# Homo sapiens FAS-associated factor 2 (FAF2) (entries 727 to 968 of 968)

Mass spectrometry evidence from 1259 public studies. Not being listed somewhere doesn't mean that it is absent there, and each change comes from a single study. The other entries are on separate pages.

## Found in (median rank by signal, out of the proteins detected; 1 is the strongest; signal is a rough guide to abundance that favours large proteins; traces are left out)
* HSB-2 cells — no. 2300 of 3300 (1 study)
* BT-474 cells — no. 3100 of 6100 (3 studies, 1200 to 3200)
* occipital artery — no. 2600 of 4200 (1 study)
* neutrophils — no. 2900 of 5000 (1 study)
* intermediate monocytes — no. 2600 of 4100 (1 study)
* skull — no. 2900 of 5100 (1 study)
* temporal lobe — no. 2500 of 3800 (1 study)
* mammary xenograft tumor (Homo sapiens with Mus musculus) — no. 3700 of 8100 (1 study)
* TEX cells — no. 3400 of 6800 (1 study)
* H9 embryonic stem cells — no. 2800 of 4600 (1 study)
* temporal artery — no. 2700 of 4200 (1 study)
* aortic smooth muscle cells — no. 3000 of 5300 (1 study)
* carotid atherosclerotic plaque — no. 2800 of 4400 (1 study)
* femoral artery — no. 2500 of 3600 (1 study)
* skull bone marrow — no. 2800 of 4300 (1 study)
* nasal mucosa — no. 2800 of 4000 (1 study)
* MDA-MB-231-LM2 cells — no. 3300 of 5600 (1 study)
* T2 cells — no. 3100 of 4700 (1 study)
* interventricular septum — no. 3400 of 5400 (1 study)
* telencephalic organoids — no. 3600 of 5900 (1 study)
* HFFF-TERT fibroblasts (Homo sapiens with human cytomegalovirus) — no. 3800 of 5800 (1 study)
* iPSC-derived dopaminergic neurons — no. 4900 of 8800 (1 study)
* urothelial cells — no. 5200 of 7500 (1 study)

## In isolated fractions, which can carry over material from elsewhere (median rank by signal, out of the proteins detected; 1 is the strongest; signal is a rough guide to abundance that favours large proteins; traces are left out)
* THP-1 macrophages, lipid droplets — no. 36 of 1600 (1 study)
* HEK293T cells, SEC61b-positive ER membrane vesicles — no. 53 of 1700 (1 study)
* HEK293T cells, REEP5-positive ER membrane vesicles — no. 91 of 3700 (1 study)
* neuroblastoma xenograft, plasma membrane — no. 100 of 4300 (1 study)
* glioblastoma cells, mitochondria-associated membranes — no. 180 of 7500 (1 study)
* SUM159PT cells, lipid droplets — no. 64 of 620 (1 study)
* lung adenocarcinoma cell lines, membranes — no. 130 of 2200 (1 study)
* Caco-2 cells, membranes — no. 180 of 2600 (1 study)
* PNT2 cells, membranes — no. 190 of 3000 (1 study)
* N/TERT keratinocytes, cell surface — no. 220 of 2800 (1 study)
* SK-N-AS cells, plasma membrane — no. 290 of 4400 (1 study)
* Ewing sarcoma xenograft tumors, plasma membrane (Homo sapiens with Mus musculus) — no. 190 of 1800 (1 study)
* NB-EBC1 cells, plasma membrane — no. 320 of 5000 (1 study)
* retinal pigment epithelium, mitochondria-enriched fraction — no. 300 of 4100 (1 study)
* HCT116 cells, mitochondria — no. 200 of 1900 (2 studies, 110 to 300)
* NLF cells, plasma membrane — no. 350 of 4300 (1 study)
* MDA-MB-231 cells, membranes — no. 350 of 4300 (1 study)
* rhabdomyosarcoma cells, membranes — no. 360 of 4500 (1 study)
* HEK293T cells, mitochondria — no. 300 of 2800 (3 studies, 220 to 780)
* K562 cells, mitochondria — no. 320 of 3100 (1 study)
* SH-SY5Y cells, plasma membrane — no. 400 of 4600 (1 study)
* H1299 cells, nuclear inclusions — no. 350 of 3300 (1 study)
* IMR-5 cells, plasma membrane — no. 430 of 4500 (1 study)
* SK-N-BE(2)-C cells, plasma membrane — no. 460 of 4900 (1 study)
* HAP1 cells, mitochondria — no. 360 of 2700 (1 study)
* SK-BR-3 cells, membranes — no. 360 of 2500 (1 study)
* NBL-S cells, plasma membrane — no. 530 of 4800 (1 study)
* U2OS cells, mitochondria — no. 370 of 2100 (1 study)
* HCT116 cells, nucleus — no. 520 of 4100 (2 studies, 260 to 770)
* virions (Human betaherpesvirus 5 with Homo sapiens) — no. 420 of 2800 (1 study)
* PC-3 cells, membranes — no. 550 of 4600 (1 study)
* NGP cells, plasma membrane — no. 610 of 5500 (1 study)
* fibroblasts, mitochondria — no. 400 of 2300 (1 study)
* MRC-5 cells, membranes — no. 440 of 2800 (1 study)
* HEK293 cells, mitochondria — no. 500 of 3400 (5 studies, 280 to 770)
* myoblasts, membranes — no. 470 of 3000 (1 study)
* Kelly cells, plasma membrane — no. 520 of 3400 (1 study)
* HEK293T cells, microsomes — no. 720 of 6400 (1 study)
* NCCIT cells, membranes — no. 550 of 3400 (1 study)
* K562 cells, mitochondria insoluble fraction — no. 490 of 2700 (1 study)
* L363 cells, cell surface — no. 530 of 3000 (1 study)
* SHEP21N cells, membranes — no. 590 of 3200 (1 study)
* MIA PaCa-2 cells, membranes — no. 500 of 2300 (1 study)
* MDA-MB-231 cells, extracellular vesicles — no. 480 of 2000 (1 study)
* AMO-1 cells, cell surface — no. 560 of 2600 (1 study)
* HCT116 cells, membranes — no. 610 of 3100 (2 studies, 550 to 670)
* HEK293 cells, polysome fractions 9-10 — no. 590 of 2900 (1 study)
* U2OS cells, mitochondrial membranes — no. 680 of 3600 (1 study)
* 16HBE14o- cells, microvesicles — no. 710 of 3800 (1 study)
* A549 cells, late endosomes (Homo sapiens with Influenza A virus) — no. 1000 of 7200 (1 study)
* P493-6 cells, membranes — no. 620 of 2700 (1 study)
* engineered vascular tissue, soluble extract — no. 1100 of 8100 (1 study)
* HEK293T cells, lysosomes — no. 630 of 2700 (1 study)
* HEK293T cells, extracellular vesicles — no. 810 of 4200 (1 study)
* cerebral cortex, microvessels — no. 990 of 6100 (1 study)
* K562 cells, lysosomal insoluble fraction — no. 760 of 3600 (1 study)
* trophectoderm stem cells, nanovesicles — no. 580 of 2100 (1 study)
* HEK293 cells, nucleoplasm — no. 780 of 3700 (2 studies, 770 to 800)
* ascites, extracellular vesicles — no. 700 of 2900 (1 study)
* A549 cells, early endosomes (Homo sapiens with Influenza A virus) — no. 1100 of 7400 (1 study)
* fibroblasts, organelles — no. 1100 of 6700 (1 study)
* iPSC-derived cortical neurons, insoluble fraction — no. 740 of 3200 (1 study)
* HEK293T cells, FUS droplets — no. 640 of 2400 (1 study)
* K562 cells, NP-40-soluble fraction — no. 980 of 5400 (1 study)
* fibroblasts, organelles (Homo sapiens with Murine respirovirus) — no. 1100 of 6700 (1 study)
* Huh7 cells, cytoplasm — no. 1000 of 5700 (1 study)
* engineered vascular tissue, ECM-enriched extract (guanidine) — no. 1200 of 7800 (1 study)
* NCI-H358 tumoroids, extracellular matrix extract — no. 700 of 2500 (1 study)
* T128 cells, cell surface — no. 730 of 2800 (1 study)
* iPSC-derived motor neurons, synaptosomes — no. 820 of 3300 (1 study)
* iPSC-derived cardiac fibroblast matrix, decellularized extracellular matrix — no. 1100 of 5700 (1 study)
* HEK293F cells, microsomes — no. 870 of 3500 (1 study)
* fibroblasts, mitochondria-enriched membranes — no. 820 of 3100 (1 study)
* PC-3 cells, extracellular vesicles — no. 900 of 3600 (1 study)
* HEK293 cells, soluble fraction — no. 980 of 4200 (1 study)
* BEAS-2B cells, cytoplasm — no. 940 of 3800 (1 study)
* liver, microsomes — no. 950 of 3800 (1 study)
* NCI-H358 cells in decellularized lung scaffold, extracellular matrix extract (Homo sapiens with Rattus norvegicus) — no. 840 of 3000 (1 study)
* RPMI 8226 cells, cell surface — no. 910 of 3400 (1 study)
* IMR-90 cells, insoluble fraction — no. 1300 of 7300 (1 study)
* K562 cells, lysosomes — no. 990 of 3700 (1 study)
* naive pluripotent stem cells, chromatin — no. 1200 of 5600 (1 study)
* U2OS cells, mitochondria-enriched membranes — no. 1000 of 3900 (1 study)
* LNCaP cells, extracellular vesicles — no. 1100 of 3800 (1 study)
* pancreatic cancer cell lines, cell surface — no. 1000 of 3600 (1 study)
* kidney organoids, cellular fraction — no. 1200 of 4100 (1 study)
* LAPC-4 cells, extracellular vesicles — no. 1400 of 5600 (1 study)
* fibroblasts, nucleus (Homo sapiens with Murine respirovirus) — no. 1600 of 6600 (1 study)
* fibroblasts, nucleus — no. 1600 of 6600 (1 study)
* foreskin fibroblasts, cytoplasm — no. 1600 of 5900 (1 study)
* angular gyrus, sarkosyl-insoluble fraction — no. 2000 of 7500 (1 study)

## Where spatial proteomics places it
* endoplasmic reticulum — Flp-In 293 cells, MRC-5 cells, fibroblasts, U2OS cells, liver, HEK293 cells, SGBS adipocytes, THP-1 cells, iNeurons, CFBE41o- cells, A549 cells

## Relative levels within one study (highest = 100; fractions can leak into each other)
* hepatocytes 100, hepatic stellate cells 77, liver sinusoidal endothelial cells 40, Kupffer cells 12
* EBV B lymphoblastoid cells cell surface 100, RS4;11 cells cell surface 95, TOM-1 cells cell surface 70, BV-173 cells cell surface 64, down to SEM cells cell surface 35
* HL-60 cells 100, MM1 cells 95, ML-2 cells 92, SIG-M5 cells 89, down to SET-2 cells 28
* SK-MEL-3 cells 100, RPMI-7951 cells 55, SH-4 cells 48, A375 cells 48, down to SK-MEL-1 cells 38
* KYSE-270 cells 100, SU.86.86 cells 90, TT cells 73, COR-L24 cells 19
* fractions of trophectoderm stem cells: nanovesicles 100, whole 37
* CAL-33 cells 100, SK-N-AS cells 100, HEK293T cells 95, Jurkat cells 45
* SNU-182 cells 100, HLE cells 71, Huh7 cells 61, HLF cells 56, down to HepG2 cells 33
* LPS141 cells 100, MCF7 cells 97, SK-MEL-2 cells 89, A431 cells 65, down to Jurkat cells 41
* PANC-1 cells 100, MIA PaCa-2 cells 75, SW1990 cells 62, HPAC cells 62, down to Panc 10.05 cells 53
* SNU-182 cells 100, HLE cells 71, Huh7 cells 61, HLF cells 55, down to HepG2 cells 33
* astrocytes 100, GIN28 cells 84, GIN8 cells 84, GIN31 cells 41
* CaOV3 cells 100, OVSAHO cells 96, KURAMOCHI cells 60, JHOC-5 cells 58, down to IGROV1 cells 34
* K562 cells 100, NOMO-1 cells 96, MOLM-16 cells 39
* fractions of HEK293T cells: REEP5-positive ER membrane vesicles 100, microsomes 9, whole 3
* fractions of HEK293T cells: SEC61b-positive ER membrane vesicles 100, microsomes 17, whole 7
* fractions of MDA-MB-231 cells: blebbisomes 100, large extracellular vesicles 65, motile vesicles 47, small extracellular vesicles 13

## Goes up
* human ASC/TERT1 adipose-derived mesenchymal stem cells carrying an empty vector | osteogenic induction for 14 days vs growth medium (day 0), mock control cells | 2.2x (n=3)
* human bone marrow-derived mesenchymal stromal cells expanded in culture | adipogenic differentiation (14 days) vs undifferentiated | 2.2x (n=5)
* surgically resected breast tissue from patients with triple-negative breast cancer | triple-negative breast tumor vs matched adjacent non-tumor tissue | 1.7x (n=9)
* brain microvessels isolated from post-mortem human cortex | development group (neonates and infants) vs children and adults | 1.5x (n=10)
* primary chronic lymphocytic leukemia B cells from peripheral blood of patients, cultured ex vivo | 96 h after BCR stimulation vs before stimulation | 1.6x (n=6)
* 10-week cortical organoids differentiated from human induced pluripotent stem cells vs human induced pluripotent stem cells (UCLiOO017-A-1 line) | cortical organoids (IDMA medium) vs undifferentiated iPSCs | 2.2x (n=3)
* 10-week cortical organoids differentiated from human induced pluripotent stem cells vs human induced pluripotent stem cells (UCLiOO017-A-1 line) | cortical organoids (BrainPhys medium) vs undifferentiated iPSCs | 2.8x (n=3)
* cultured human cells | covalent PIN1 inhibitor CL41 vs DMSO | 1.4x (n=2)
* cultured human cells | covalent PIN1 inhibitor CL71 vs DMSO | 1.3x (n=2)
* pan-cytokeratin-positive keratinocytes laser-microdissected from FFPE skin biopsies of people | toxic epidermal necrolysis vs healthy skin | 1.6x (n=5)
* urea-soluble insoluble fraction of human HEK293 cells transfected with huntingtin exon 1 constructs | Httex1 72Q vs Httex1 16Q | 4.2x (n=3)
* human HEK293T cells | MLN4924 vs DMSO in complete medium | 1.8x (n=4)
* human HEK293T cells | MG132 vs DMSO in cysteine-free medium | 1.6x (n=4)
* human induced pluripotent stem cells undergoing hepatogenic differentiation | day 12 of HC3X differentiation vs day 0 undifferentiated | 1.5x (n=4)
* human induced pluripotent stem cells undergoing hepatogenic differentiation | day 20 of HC3X differentiation vs day 0 undifferentiated | 1.8x (n=4)
* human HFF-1 foreskin fibroblasts | HCMV infection (72 h) vs mock, in ZAP knockout cells | 1.6x (n=4)
* human HT-1080 cells | PSTK knockout vs wild type | 1.5x (n=5)
* human HT-1080 cells | PSTK knockout vs wild type, both treated with BSO | 1.6x (n=5)
* human Huh7 hepatoma cells | MERS-CoV infection (24 h) vs mock | 1.4x (n=3)
* polysomes isolated from human Huh7 cells | poliovirus (4 h) vs mock | 8.9x (n=3)
* proliferative early-passage human IMR90 lung fibroblasts | Inflachromene (5 days) vs untreated | 2.2x (n=3)
* human hiPSC-derived Ngn2-induced neurons vs human hiPSCs | Ngn2-induced neurons (18 days) vs hiPSCs | 1.9x (n=2)
* H9 human embryonic stem cells differentiating into induced neurons by NGN2 induction | day 8 vs day 0 of neuronal differentiation | 1.5x (n=2)
* H9 human embryonic stem cells differentiating into induced neurons by NGN2 induction | day 10 vs day 0 of neuronal differentiation | 1.6x (n=2)
* H9 human embryonic stem cells differentiating into induced neurons by NGN2 induction | day 12 vs day 0 of neuronal differentiation | 1.4x (n=2)
* day-12 induced neurons derived from human H9 embryonic stem cells | FAM134A/B/C, TEX264 and CCPG1 quintuple knockout vs wild type | 1.3x (n=3)
* human iPSC-derived NGN2-induced glial-free excitatory neurons (igNeurons) differentiated from iPSCs | 9 days of differentiation vs undifferentiated iPSCs | 1.5x (n=3)
* human iPSC-derived NGN2-induced glial-free excitatory neurons (igNeurons) differentiated from iPSCs | day 40 neurons vs undifferentiated iPSCs | 1.8x (n=3)
* human H9 embryonic stem cell-derived induced neurons at day 20 of differentiation | ATG12 knockout vs wild type | 1.3x (n=4)
* small extracellular vesicles from the supernatant of human iPSC-derived astrocytes | JC polyomavirus infection (day 21) vs mock infection | 1.7x (n=4)
* small extracellular vesicles from the supernatant of human iPSC-derived astrocytes | JC polyomavirus infection (day 28) vs mock infection | 1.7x (n=4)
* human KOLF2.1J iPSCs differentiated into neurons in culture | day 7 of neuronal differentiation vs undifferentiated iPSCs | 2x (n=5)
* human KOLF2.1J iPSCs differentiated into neurons in culture | day 10 of neuronal differentiation vs undifferentiated iPSCs | 1.5x (n=5)
* human KOLF2.1J iPSCs differentiated into neurons in culture | day 14 of neuronal differentiation vs undifferentiated iPSCs | 1.5x (n=5)
* human NGN3-inducible iPSC-derived neurons (NGN3m line) differentiated in culture | day 5 vs day 0 of doxycycline-induced NGN3 differentiation | 2.4x (n=3)
* human NGN3-inducible iPSC-derived neurons (NGN3m line) differentiated in culture | day 5 vs day 3 of doxycycline-induced NGN3 differentiation | 1.9x (n=3)
* human Ff-I01 iPSCs differentiated into hepatocyte-like cells in 2D culture | day 4 of differentiation vs day 0 iPSCs | 3x (n=2)
* human Ff-I01 iPSCs differentiated into hepatocyte-like cells in 2D culture | day 7 of differentiation vs day 0 iPSCs | 3.8x (n=3)
* human Ff-I01 iPSCs differentiated into hepatocyte-like cells in 2D culture | day 9 of differentiation vs day 0 iPSCs | 2.8x (n=3)
* human Ff-I01 iPSCs differentiated into hepatocyte-like cells in 2D culture | day 11 of differentiation vs day 0 iPSCs | 2.8x (n=3); this study has 3 more such comparisons
* human LNCaP cells | compound T (48 h) vs DMSO | 1.7x (n=3)
* human LUHMES cells differentiated towards neurons in culture | day 15 of differentiation vs day 0, wild type | 1.9x (n=3)
* human MCF10A cells | TGF-β1 (10 days) vs untreated | 1.4x (n=2)
* serum-free culture medium of human MDA-MB-231 breast cancer cells | palbociclib (7 days) vs DMSO | 1.8x (n=3)
* human MDA-MB-231 triple-negative breast cancer cells | radioresistant vs parental (radiosensitive) | 1.5x (n=3)
* human MDA-MB-231BR breast cancer cells | Plasmax vs DMEM culture medium | quantified only in Plasmax (n=3)
* human MHH-ES-1 Ewing sarcoma cells with doxycycline-inducible EWSR1-FLI1 shRNA | doxycycline-induced EWSR1-FLI1 knockdown vs untreated | 1.6x (n=3)
* pancreatic cells differentiated in vitro from human embryonic stem cell line HUES8 | day 59 duct-like organoids vs day 13 pancreatic progenitors | 1.3x (n=3)
* human PaTu-8902 pancreatic cancer cells | 500 nM brequinar (7 days) vs DMSO | 1.5x (n=3)
* human PaTu-8902 pancreatic cancer cells | 5 uM brequinar (7 days) vs DMSO | 1.7x (n=3)
* human ReNcell neural stem cells differentiated into neurons | day 8 vs day 0 of neuronal induction, 3D culture | 1.4x (n=2)
* human ReNcell neural stem cells differentiated into neurons | day 18 vs day 0 of neuronal induction, 3D culture | 1.5x (n=2)
* human SH-SY5Y neuroblastoma cells | retinoic acid in 10% FBS for 6 days vs undifferentiated | 2x (n=3)
* human SH-SY5Y neuroblastoma cells | retinoic acid then retinoic acid plus TPA in 10% FBS for 6 days vs undifferentiated | 1.6x (n=3)
* human SH-SY5Y neuroblastoma cells | differentiation for 10 days vs undifferentiated, wild type | 2x (n=3)
* full-thickness skin biopsies from leg wounds of healthy older adults | 2 days after wounding vs 1 day after wounding | 1.3x (n=14)
* patient-derived SU-DIPGXIII diffuse midline glioma cells | FB23-2 (8 µM, 24 h) vs DMSO | 1.5x (n=3)
* human SW620 colorectal cancer cells | oxaliplatin vs untreated, both with OGT knockdown | 4.2x (n=3)
* formalin-fixed paraffin-embedded testis biopsies from men with azoospermia | Sertoli cell only syndrome vs obstructive azoospermia with normal spermatogenesis | 1.8x (n=9)
* human THP-1 cells | Semliki Forest virus infection vs mock | 1.7x (n=4)
* PMA-differentiated human THP-1 macrophages vs human THP-1 cells | PMA-differentiated M0 macrophages vs undifferentiated THP-1 monocytes | 2.1x (n=3)
* human U1 promonocytic cells latently infected with HIV-1 | DON vs untreated | 1.3x (n=3)
* human U1 promonocytic cells latently infected with HIV-1 | DON plus prostratin vs untreated | 1.4x (n=3)
* human U937 promonocytic cells | DON vs untreated | 1.3x (n=3)
* human U937 promonocytic cells | DON plus prostratin vs untreated | 1.3x (n=3)
* human VL-17A cells (HepG2 derivative overexpressing alcohol dehydrogenase and CYP2E1) | 100 mM ethanol for 48 h vs untreated | 1.5x (n=5)
* human WERI-RB1 retinoblastoma cells | etoposide-resistant WERI-ETOR vs parental WERI-RB1 | 1.6x (n=5)

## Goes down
* human 22Rv1 prostate cancer cells vs human RWPE-1 benign prostate epithelial cells | 22Rv1 prostate cancer cells vs benign RWPE-1 cells, both in MEM | 2.3x (n=3)
* human neocortex-derived neuroepithelial stem cell cultures | 90 days of differentiation vs undifferentiated stem cells | 2.6x (n=3)
* human HT-29 colorectal adenocarcinoma cells | 25 µM mitragynine (24 h) vs DMSO vehicle | 1.7x (n=5)
* human HT-29 colorectal adenocarcinoma cells | 50 µM mitragynine (24 h) vs DMSO vehicle | 1.9x (n=5)
* human induced pluripotent stem cells 201B7 vs human dermal fibroblasts HDF1388 in culture | iPSC 201B7 vs parental dermal fibroblasts | 1.5x (n=3)
* human LNCaP prostate cancer cells vs human RWPE-1 benign prostate epithelial cells | LNCaP prostate cancer cells vs benign RWPE-1 cells, both in MEM | 1.6x (n=3)
* early-stage non-small cell lung cancer tumours | large cell neuroendocrine carcinoma vs adenocarcinoma | 1.3x (n=10)
* mitochondria isolated from COX4I1-knockout human MOLM-13 leukemia cells | wild-type COX4I1 cDNA vs empty vector | 1.4x (n=3)
* primary human myotubes differentiated in culture from skeletal muscle myoblasts in serum-free medium | IGF1 supplementation vs none, day 5 of differentiation | 1.6x (n=4)
* primary human myotubes differentiated in culture from skeletal muscle myoblasts in serum-free medium | IGF1 supplementation vs none, day 7 of differentiation | 1.5x (n=4)
* primary human myotubes differentiated in culture from skeletal muscle myoblasts in serum-free medium | IGF1 supplementation vs none, day 8 of differentiation | 1.7x (n=4)
* primary human myotubes differentiated in culture from skeletal muscle myoblasts in serum-free medium | IGF1 supplementation vs none, day 9 of differentiation | 1.6x (n=4); this study has 2 more such comparisons
* single human PC3 prostate cancer cells | cisplatin-induced drug-resistant cells vs parental | 1.7x (n=72)

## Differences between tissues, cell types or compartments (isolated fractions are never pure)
* extracellular vesicles isolated by density gradient from postmortem brain tissue of individuals with Alzheimer's disease | density fraction 4 (endo-lysosomal-enriched EVs) vs fraction 1 (plasma membrane-enriched EVs) | 2.3x higher (n=8)
* archival FFPE triple-negative breast cancer tissue, laser-microdissected cellular neighborhoods | immune-enriched vs tumor-enriched cellular neighborhood | 1.5x lower (n=4)
* Homo sapiens CD4+ T cells | membrane/organelle fraction vs cytosol, resting cells | 3.8x higher (n=3)
* cortical brain tissue of healthy adult humans | isolated cerebral vessels vs bulk cortical tissue | 2.7x higher (n=4)
* Homo sapiens cultured cells | nucleus vs cytoplasm in mock-infected cells | 2x lower (n=4)
* Homo sapiens | embryonic stem cells vs foreskin fibroblasts | 1.7x lower (n=3)
* Homo sapiens | fibroblasts vs embryonic stem cells | 2x higher (n=3)
* Homo sapiens | fibroblasts vs iPSCs | 1.4x higher (n=3)
* Homo sapiens | foreskin fibroblasts vs H9 embryonic stem cells | 1.3x higher (n=3)
* Homo sapiens | foreskin fibroblasts vs HS980 embryonic stem cells | 1.4x higher (n=3)
* human HEK293T cells expressing cleavable epitope-tagged REEP5 | microsomes vs cell lysate | 2.4x higher (n=3)
* human HEK293T cells expressing cleavable epitope-tagged SEC61b | microsomes vs cell lysate | 1.9x higher (n=3)
* Homo sapiens | HT-29 cells vs iPSCs | 1.3x higher (n=3)
* Homo sapiens | KURAMOCHI vs OVSAHO cells | 1.6x lower (n=6)
* Homo sapiens | KURAMOCHI vs CAOV3 cells | 1.7x lower (n=6)
* Homo sapiens | liver sinusoidal endothelial cells vs hepatocytes | 2.5x lower (n=3)
* Homo sapiens | MCF-7 vs HEK293 cells | 2.5x higher (n=3)
* extracellular vesicles from human MDA-MB-231 breast cancer cells | MoVes vs small EVs | 3.5x higher (n=3)
* Homo sapiens | stroma vs tumor epithelium | 1.8x lower (n=15)
* Homo sapiens | PC3 vs 22RV1 cells, both vehicle controls in full medium | 2.9x higher (n=2)
* Homo sapiens trophectoderm stem cells | extruded nanovesicles vs whole cell lysate | 2.2x higher (n=5)

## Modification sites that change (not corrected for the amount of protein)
* K167 GlyGly(K) remnant of ubiquitin and ISG15 conjugation (Q96CS3): lipid droplets isolated from oleic acid-treated, Mycobacterium tuberculosis-infected human THP-1 macrophages | ISG15 knockdown vs control | 2.3x higher (n=3)
* K329 ubiquitination (diGly remnant on lysine) (Q96CS3): human SH-SY5Y cells | CCNF knockout vs wild type | 1.6x higher (n=4)
* K343 acetylation (Q96CS3): human HAP1 cells | HDAC3 knockout with catalytically inactive HDAC3 vs wild type | 1.5x higher (n=3)
* K367 ubiquitination (GlyGly-Lys) (Q96CS3): human A549-ACE2 cells | SARS-CoV-2 infection (24 h) vs mock | 2.1x higher (n=4)
* K367 acetylation (Q96CS3): human HAP1 cells | HDAC3 knockout with catalytically inactive HDAC3 vs wild type | 1.4x higher (n=3)
* K367 ubiquitination (diGly remnant on lysine) (Q96CS3): human SH-SY5Y cells | CCNF knockout vs wild type | 1.6x higher (n=4)
* K367 GlyGly(K) remnant of ubiquitin and ISG15 conjugation (Q96CS3): lipid droplets isolated from oleic acid-treated, Mycobacterium tuberculosis-infected human THP-1 macrophages | ISG15 knockdown vs control | 2.2x higher (n=3)
* Y79 tyrosine phosphorylation (Q96CS3): human TMD8 B-cell lymphoma cells expressing analog-sensitive CSK-T266G | 3-IB-PP1 (15 min) vs DMSO | 3.1x higher (n=2)
* Y79 tyrosine phosphorylation (Q96CS3): human TMD8 B-cell lymphoma cells | CSK inhibitor (15 min) vs DMSO | 3.9x higher (n=3)